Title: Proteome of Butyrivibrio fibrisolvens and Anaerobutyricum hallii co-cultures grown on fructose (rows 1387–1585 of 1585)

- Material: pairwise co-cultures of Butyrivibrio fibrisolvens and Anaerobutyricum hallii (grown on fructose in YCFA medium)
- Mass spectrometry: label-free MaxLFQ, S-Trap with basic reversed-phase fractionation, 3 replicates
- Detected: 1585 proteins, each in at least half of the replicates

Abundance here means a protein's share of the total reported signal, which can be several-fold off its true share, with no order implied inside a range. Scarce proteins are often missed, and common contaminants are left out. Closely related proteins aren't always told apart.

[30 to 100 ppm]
gene or accession,protein name,organism
SHH03784.1,"DNA segregation ATPase FtsK/SpoIIIE, S-DNA-T family",Butyrivibrio fibrisolvens
SHH06891.1,hypothetical protein SAMN02745229_00142,Butyrivibrio fibrisolvens
SHH11288.1,Methyltransferase domain-containing protein,Butyrivibrio fibrisolvens
SHH12478.1,SsrA-binding protein,Butyrivibrio fibrisolvens
SHH13240.1,hypothetical protein SAMN02745229_00315,Butyrivibrio fibrisolvens
SHH13468.1,Pentapeptide repeat-containing protein,Butyrivibrio fibrisolvens
SHH45074.1,HD domain-containing protein,Butyrivibrio fibrisolvens
SHH45362.1,twitching motility protein PilT,Butyrivibrio fibrisolvens
SHH48350.1,signal peptidase I,Butyrivibrio fibrisolvens
SHH53735.1,hypothetical protein SAMN02745229_00613,Butyrivibrio fibrisolvens
SHH69596.1,multiple sugar transport system permease protein,Butyrivibrio fibrisolvens
SHH83578.1,hypothetical protein SAMN02745229_00942,Butyrivibrio fibrisolvens
SHH84120.1,Protein of unknown function,Butyrivibrio fibrisolvens
SHH84430.1,"Membrane protease YdiL, CAAX protease family",Butyrivibrio fibrisolvens
SHH85674.1,hypothetical protein SAMN02745229_01021,Butyrivibrio fibrisolvens
SHH88436.1,protein of unknown function,Butyrivibrio fibrisolvens
SHH90035.1,Cellulose binding domain-containing protein,Butyrivibrio fibrisolvens
SHH93470.1,hypothetical protein SAMN02745229_01222,Butyrivibrio fibrisolvens
SHH93959.1,Short-chain dehydrogenase,Butyrivibrio fibrisolvens
SHI02882.1,hypothetical protein SAMN02745229_01304,Butyrivibrio fibrisolvens
SHI03273.1,Glycosyltransferase involved in cell wall bisynthesis,Butyrivibrio fibrisolvens
SHI03380.1,asparagine synthase (glutamine-hydrolysing),Butyrivibrio fibrisolvens
SHI04700.1,zinc-ribbon domain-containing protein,Butyrivibrio fibrisolvens
SHI11636.1,"Negative regulator of genetic competence, sporulation and motility",Butyrivibrio fibrisolvens
SHI11878.1,tRNA (adenine22-N1)-methyltransferase,Butyrivibrio fibrisolvens
SHI13063.1,Glycosyltransferase involved in cell wall bisynthesis,Butyrivibrio fibrisolvens
SHI13384.1,hypothetical protein SAMN02745229_01611,Butyrivibrio fibrisolvens
SHI13960.1,Protein of unknown function,Butyrivibrio fibrisolvens
SHI15074.1,diguanylate cyclase (GGDEF) domain-containing protein,Butyrivibrio fibrisolvens
SHI15188.1,"DNA-binding transcriptional regulator, MarR family",Butyrivibrio fibrisolvens
SHI17479.1,hypothetical protein SAMN02745229_01859,Butyrivibrio fibrisolvens
SHI18751.1,alpha-galactosidase,Butyrivibrio fibrisolvens
SHI20800.1,heat-inducible transcription repressor HrcA,Butyrivibrio fibrisolvens
SHI21902.1,alpha-glucosidase,Butyrivibrio fibrisolvens
SHI23314.1,hypothetical protein SAMN02745229_02270,Butyrivibrio fibrisolvens
SHI24366.1,"DNA-binding transcriptional regulator, GntR family",Butyrivibrio fibrisolvens
SHI24687.1,hypothetical protein SAMN02745229_02377,Butyrivibrio fibrisolvens
SHI25119.1,Ribosomal protein S18 acetylase RimI,Butyrivibrio fibrisolvens
SHI25418.1,"two component transcriptional regulator, LytTR family",Butyrivibrio fibrisolvens
SHI25570.1,"solute:Na+ symporter, SSS family",Butyrivibrio fibrisolvens
SHI27933.1,Ribosomal protein S18 acetylase RimI,Butyrivibrio fibrisolvens
SHI28400.1,"CDP-glucose 4,6-dehydratase",Butyrivibrio fibrisolvens
SHI28444.1,Tetratricopeptide repeat-containing protein,Butyrivibrio fibrisolvens
SHI28603.1,methyl-accepting chemotaxis protein,Butyrivibrio fibrisolvens
SHI29656.1,transcription elongation factor GreA,Butyrivibrio fibrisolvens
SHI29681.1,beta-glucosidase,Butyrivibrio fibrisolvens
SHI31171.1,hypothetical protein SAMN02745229_02871,Butyrivibrio fibrisolvens
SHI31719.1,Glycosyltransferase involved in cell wall bisynthesis,Butyrivibrio fibrisolvens
SHI40120.1,beta-galactosidase,Butyrivibrio fibrisolvens
SHI45796.1,tRNA(Ile)-lysidine synthase TilS/MesJ,Butyrivibrio fibrisolvens
SHI45841.1,hypothetical protein SAMN02745229_03113,Butyrivibrio fibrisolvens
SHI49762.1,Exodeoxyribonuclease I subunit D,Butyrivibrio fibrisolvens
SHI50209.1,SH3 domain-containing protein,Butyrivibrio fibrisolvens
SHI51560.1,unsaturated rhamnogalacturonyl hydrolase,Butyrivibrio fibrisolvens
SHI56149.1,ribosome-associated protein,Butyrivibrio fibrisolvens
SHI56252.1,chromosomal replication initiator protein,Butyrivibrio fibrisolvens
SHI56600.1,16S rRNA (guanine527-N7)-methyltransferase,Butyrivibrio fibrisolvens
SHI73406.1,hypothetical protein SAMN02745229_03546,Butyrivibrio fibrisolvens
SHI77873.1,F-type H+-transporting ATPase subunit epsilon,Butyrivibrio fibrisolvens
SHI83117.1,Enterochelin esterase,Butyrivibrio fibrisolvens
SHI88261.1,hypothetical protein SAMN02745229_03776,Butyrivibrio fibrisolvens
SHI96552.1,Type I restriction modification DNA specificity domain-containing protein,Butyrivibrio fibrisolvens
SHJ06220.1,"Murein DD-endopeptidase MepM and murein hydrolase activator NlpD, contain LysM domain",Butyrivibrio fibrisolvens
SHJ07725.1,8-oxo-dGTP diphosphatase,Butyrivibrio fibrisolvens
WP_005345689.1,50S ribosomal protein L33,Anaerobutyricum hallii
WP_021908347.1,riboflavin synthase,Anaerobutyricum hallii
WP_096238844.1,DNA gyrase subunit A,Anaerobutyricum hallii
WP_096238936.1,adenylyl-sulfate kinase,Anaerobutyricum hallii
WP_096239208.1,molybdopterin-synthase adenylyltransferase MoeB,Anaerobutyricum hallii
WP_096239356.1,NAD(P)/FAD-dependent oxidoreductase,Anaerobutyricum hallii
WP_096239412.1,DNA helicase PcrA,Anaerobutyricum hallii
WP_096239491.1,1-deoxy-D-xylulose-5-phosphate reductoisomerase,Anaerobutyricum hallii
WP_096239737.1,DAK2 domain-containing protein,Anaerobutyricum hallii
WP_096239839.1,ABC transporter ATP-binding protein,Anaerobutyricum hallii
WP_096240410.1,nucleotide exchange factor GrpE,Anaerobutyricum hallii
WP_096240558.1,polysaccharide deacetylase family protein,Anaerobutyricum hallii
WP_096240572.1,ribonuclease J,Anaerobutyricum hallii
WP_096241216.1,transketolase,Anaerobutyricum hallii
WP_096241277.1,asparagine--tRNA ligase,Anaerobutyricum hallii
WP_096241342.1,hypothetical protein,Anaerobutyricum hallii
WP_096241404.1,50S ribosomal protein L9,Anaerobutyricum hallii
WP_096241677.1,,Anaerobutyricum hallii
WP_096241679.1,TAXI family TRAP transporter solute-binding subunit,Anaerobutyricum hallii
WP_157908548.1,hypothetical protein,Anaerobutyricum hallii

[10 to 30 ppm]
gene or accession,protein,organism
SHH03364.1,hypothetical protein SAMN02745229_00047,Butyrivibrio fibrisolvens
SHH04137.1,energy-coupling factor transport system ATP-binding protein,Butyrivibrio fibrisolvens
SHH06440.1,GH3 auxin-responsive promoter,Butyrivibrio fibrisolvens
SHH07160.1,Glycosyl hydrolase family 115,Butyrivibrio fibrisolvens
SHH14211.1,16S rRNA (cytosine1402-N4)-methyltransferase,Butyrivibrio fibrisolvens
SHH14696.1,"DNA-binding transcriptional regulator, MarR family",Butyrivibrio fibrisolvens
SHH41579.1,Serine/threonine protein kinase,Butyrivibrio fibrisolvens
SHH44557.1,Flavin reductase like domain-containing protein,Butyrivibrio fibrisolvens
SHH46321.1,hypothetical protein SAMN02745229_00502,Butyrivibrio fibrisolvens
SHH47427.1,Predicted nucleotidyltransferase,Butyrivibrio fibrisolvens
SHH48122.1,tRNA (guanine37-N1)-methyltransferase,Butyrivibrio fibrisolvens
SHH48978.1,Tocopherol cyclase,Butyrivibrio fibrisolvens
SHH53409.1,Protein of unknown function,Butyrivibrio fibrisolvens
SHH54242.1,stage V sporulation protein D (sporulation-specific penicillin-binding protein),Butyrivibrio fibrisolvens
SHH55925.1,AraC-type DNA-binding protein,Butyrivibrio fibrisolvens
SHH58632.1,hypothetical protein SAMN02745229_00736,Butyrivibrio fibrisolvens
SHH69045.1,"two-component system, response regulator YesN",Butyrivibrio fibrisolvens
SHH70181.1,NAD+ diphosphatase,Butyrivibrio fibrisolvens
SHH82833.1,Putative peptidoglycan binding domain-containing protein,Butyrivibrio fibrisolvens
SHH84140.1,"DNA-binding transcriptional regulator, MarR family",Butyrivibrio fibrisolvens
SHH84552.1,putative ABC transport system ATP-binding protein,Butyrivibrio fibrisolvens
SHH87831.1,"CubicO group peptidase, beta-lactamase class C family",Butyrivibrio fibrisolvens
SHH89158.1,hypothetical protein SAMN02745229_01095,Butyrivibrio fibrisolvens
SHH93306.1,hypothetical protein SAMN02745229_01215,Butyrivibrio fibrisolvens
SHH93594.1,Predicted acetyltransferase,Butyrivibrio fibrisolvens
SHI03985.1,"D-alanyl-lipoteichoic acid acyltransferase DltB, MBOAT superfamily",Butyrivibrio fibrisolvens
SHI04166.1,Glycosyl transferases group 1,Butyrivibrio fibrisolvens
SHI04606.1,adapter protein MecA 1/2,Butyrivibrio fibrisolvens
SHI10762.1,"Superfamily II DNA or RNA helicase, SNF2 family",Butyrivibrio fibrisolvens
SHI12681.1,hypothetical protein SAMN02745229_01553,Butyrivibrio fibrisolvens
SHI12755.1,Initiator Replication protein,Butyrivibrio fibrisolvens
SHI13116.1,Glycosyl transferase family 2,Butyrivibrio fibrisolvens
SHI13926.1,DNA phosphorothioation-dependent restriction protein DptG,Butyrivibrio fibrisolvens
SHI15896.1,oxygen-independent coproporphyrinogen-3 oxidase,Butyrivibrio fibrisolvens
SHI16014.1,Uncharacterized membrane protein,Butyrivibrio fibrisolvens
SHI18231.1,molecular chaperone HscC,Butyrivibrio fibrisolvens
SHI18637.1,dihydrofolate synthase / folylpolyglutamate synthase,Butyrivibrio fibrisolvens
SHI20117.1,putative hydrolase,Butyrivibrio fibrisolvens
SHI20349.1,Capsular polysaccharide biosynthesis protein,Butyrivibrio fibrisolvens
SHI20653.1,putative holliday junction resolvase,Butyrivibrio fibrisolvens
SHI21977.1,lysozyme,Butyrivibrio fibrisolvens
SHI22010.1,Putative adhesin,Butyrivibrio fibrisolvens
SHI22914.1,probable phosphoglycerate mutase,Butyrivibrio fibrisolvens
SHI23001.1,Protein of unknown function,Butyrivibrio fibrisolvens
SHI24185.1,hypothetical protein SAMN02745229_02317,Butyrivibrio fibrisolvens
SHI25183.1,hypothetical protein SAMN02745229_02410,Butyrivibrio fibrisolvens
SHI25203.1,protein of unknown function,Butyrivibrio fibrisolvens
SHI25514.1,"DNA polymerase III, delta subunit",Butyrivibrio fibrisolvens
SHI25852.1,fumarate hydratase subunit beta,Butyrivibrio fibrisolvens
SHI27819.1,ATP-dependent helicase/nuclease subunit B,Butyrivibrio fibrisolvens
SHI27923.1,peptide-methionine (S)-S-oxide reductase,Butyrivibrio fibrisolvens
SHI28064.1,"Protein N-acetyltransferase, RimJ/RimL family",Butyrivibrio fibrisolvens
SHI28452.1,"Glycosyltransferase, GT2 family",Butyrivibrio fibrisolvens
SHI28919.1,"putative TIM-barrel protein, nifR3 family",Butyrivibrio fibrisolvens
SHI29397.1,tRNA(Ile)-lysidine synthase,Butyrivibrio fibrisolvens
SHI29759.1,"transcriptional attenuator, LytR family",Butyrivibrio fibrisolvens
SHI31101.1,dolichol-phosphate mannosyltransferase,Butyrivibrio fibrisolvens
SHI32823.1,"polymer biosynthesis protein, WecB/TagA/CpsF family",Butyrivibrio fibrisolvens
SHI34687.1,DNA polymerase-3 subunit delta',Butyrivibrio fibrisolvens
SHI36247.1,DNA polymerase-3 subunit alpha,Butyrivibrio fibrisolvens
SHI37999.1,hypothetical protein SAMN02745229_02986,Butyrivibrio fibrisolvens
SHI45745.1,tRNA A37 threonylcarbamoyladenosine dehydratase,Butyrivibrio fibrisolvens
SHI47527.1,Heavy-metal-associated domain-containing protein,Butyrivibrio fibrisolvens
SHI48839.1,PD-(D/E)XK nuclease superfamily protein,Butyrivibrio fibrisolvens
SHI49824.1,exonuclease SbcC,Butyrivibrio fibrisolvens
SHI51795.1,Excinuclease ABC subunit C,Butyrivibrio fibrisolvens
SHI53281.1,ATP synthase I chain,Butyrivibrio fibrisolvens
SHI56912.1,zinc-ribbon domain-containing protein,Butyrivibrio fibrisolvens
SHI58621.1,DNA polymerase-3 subunit alpha,Butyrivibrio fibrisolvens
SHI59779.1,23S rRNA (cytidine1920-2'-O)/16S rRNA (cytidine1409-2'-O)-methyltransferase,Butyrivibrio fibrisolvens
SHI60225.1,hypothetical protein SAMN02745229_03345,Butyrivibrio fibrisolvens
SHI63396.1,ABC-2 type transport system ATP-binding protein,Butyrivibrio fibrisolvens
SHI65434.1,hypothetical protein SAMN02745229_03405,Butyrivibrio fibrisolvens
SHI66048.1,hypothetical protein SAMN02745229_03418,Butyrivibrio fibrisolvens
SHI67305.1,Protein of unknown function,Butyrivibrio fibrisolvens
SHI71998.1,fibro-slime domain-containing protein/pilin isopeptide linkage domain-containing protein,Butyrivibrio fibrisolvens
SHI72552.1,"Cell wall-associated hydrolase, NlpC family",Butyrivibrio fibrisolvens
SHI73051.1,ABC-2 type transport system ATP-binding protein,Butyrivibrio fibrisolvens
SHI74693.1,"DNA-binding response regulator, OmpR family, contains REC and winged-helix (wHTH) domain",Butyrivibrio fibrisolvens
SHI79021.1,"Protein N-acetyltransferase, RimJ/RimL family",Butyrivibrio fibrisolvens
SHI80116.1,"EDD domain protein, DegV family",Butyrivibrio fibrisolvens
SHI80201.1,ABC-2 type transport system permease protein,Butyrivibrio fibrisolvens
SHI80419.1,putative ABC transport system permease protein,Butyrivibrio fibrisolvens
SHI81720.1,hypothetical protein SAMN02745229_03677,Butyrivibrio fibrisolvens
SHI82276.1,"Two-component response regulator, YesN/AraC family, consists of REC and AraC-type DNA-binding domains",Butyrivibrio fibrisolvens
SHI83075.1,hypothetical protein SAMN02745229_03708,Butyrivibrio fibrisolvens
SHI86420.1,"putative efflux protein, MATE family",Butyrivibrio fibrisolvens
SHI88101.1,Glycosyltransferase involved in cell wall bisynthesis,Butyrivibrio fibrisolvens
SHI88571.1,Glycosyltransferase involved in cell wall bisynthesis,Butyrivibrio fibrisolvens
SHI90257.1,16S rRNA (cytosine967-C5)-methyltransferase,Butyrivibrio fibrisolvens
SHI90422.1,ribosome biogenesis GTPase,Butyrivibrio fibrisolvens
SHI93555.1,"ABC-type glycerol-3-phosphate transport system, permease component",Butyrivibrio fibrisolvens
SHI96713.1,Cro/C1-type HTH DNA-binding domain-containing protein,Butyrivibrio fibrisolvens
SHI99273.1,rhamnosyltransferase,Butyrivibrio fibrisolvens
SHJ04695.1,hypothetical protein SAMN02745229_04024,Butyrivibrio fibrisolvens
SHJ09776.1,Helix-turn-helix,Butyrivibrio fibrisolvens
SHJ13168.1,Transposase DDE domain-containing protein,Butyrivibrio fibrisolvens
WP_021906974.1,sulfate adenylyltransferase subunit CysD,Anaerobutyricum hallii
WP_055299508.1,CdaR family transcriptional regulator,Anaerobutyricum hallii
WP_096239099.1,histidinol-phosphate transaminase,Anaerobutyricum hallii
WP_096239215.1,type I 3-dehydroquinate dehydratase,Anaerobutyricum hallii
WP_096239286.1,Stk1 family PASTA domain-containing Ser/Thr kinase,Anaerobutyricum hallii
WP_096239395.1,heavy metal translocating P-type ATPase,Anaerobutyricum hallii
WP_096239871.1,,Anaerobutyricum hallii
WP_096240564.1,U32 family peptidase,Anaerobutyricum hallii
WP_096241102.1,FAD-dependent oxidoreductase,Anaerobutyricum hallii
WP_096241106.1,N-acetylmuramoyl-L-alanine amidase,Anaerobutyricum hallii
WP_096241314.1,Ig-like domain-containing protein,Anaerobutyricum hallii
WP_096241359.1,hypothetical protein,Anaerobutyricum hallii

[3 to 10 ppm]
id,protein,matched species
SHH67936.1,Signal transduction histidine kinase,Butyrivibrio fibrisolvens
SHH84405.1,lactoylglutathione lyase,Butyrivibrio fibrisolvens
SHI23355.1,putative HD superfamily hydrolase of NAD metabolism,Butyrivibrio fibrisolvens
SHI28042.1,NUDIX domain-containing protein,Butyrivibrio fibrisolvens
SHI63280.1,methyl-accepting chemotaxis protein,Butyrivibrio fibrisolvens
WP_096240911.1,NAD(+) synthase,Anaerobutyricum hallii